== TEKT5, Tektin-5 in Homo sapiens [Q96M29] ==

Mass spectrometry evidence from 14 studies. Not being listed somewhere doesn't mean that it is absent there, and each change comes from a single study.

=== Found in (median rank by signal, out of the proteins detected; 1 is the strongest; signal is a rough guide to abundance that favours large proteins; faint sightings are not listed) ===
* sperm; #170 of 2600 (9 studies, middle half 150 to 240)
* semen; #920 of 1800 (1 study)
* KM12SM cells; #4600 of 6700 (1 study)

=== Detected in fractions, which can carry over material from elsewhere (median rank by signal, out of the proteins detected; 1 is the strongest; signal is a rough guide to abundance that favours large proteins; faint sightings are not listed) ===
* MCF-12F cells, mitochondria; #79 of 2100 (1 study)
* MDA-MB-231 cells, mitochondria; #81 of 2100 (1 study)
* T47D cells, mitochondria; #91 of 2100 (1 study)

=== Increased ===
* human A673 Ewing sarcoma cells with doxycycline-inducible EWSR1-FLI1 shRNA | doxycycline-induced EWSR1-FLI1 knockdown vs untreated | 1.7-fold (n=3)

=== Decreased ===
* left ventricular heart tissue of humans | Barth syndrome vs non-failing donors | 1.8-fold (n=13)

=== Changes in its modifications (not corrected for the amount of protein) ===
* S113 and/or T116 and/or S119 phosphorylation (Q96M29): human skin-derived mast cells cultured from skin | SCF (8 min) vs untreated | 1.8-fold lower (n=3)
* S113 and/or T116 and/or S119 phosphorylation (Q96M29): human skin-derived mast cells cultured from foreskin tissue | SCF (8 min) vs untreated | 1.8-fold lower (n=3)